Aminotransferase class IV (Tc00.1047053506559.410), Trypanosoma cruzi

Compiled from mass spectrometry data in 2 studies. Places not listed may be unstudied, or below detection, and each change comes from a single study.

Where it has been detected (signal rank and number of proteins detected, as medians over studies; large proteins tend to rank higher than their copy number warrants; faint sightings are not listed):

epimastigotes [no. 110 of 7500 (1 study)]
trypomastigotes [no. 190 of 3400 (1 study)]
amastigotes [no. 830 of 4700 (1 study)]
cultured cells [no. 580 of 1900 (1 study)]
cultured cells [no. 1100 of 1900 (1 study)]

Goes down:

amastigote vs epimastigote stage [Trypanosoma cruzi CL Brener parasites]: 9× (n=8)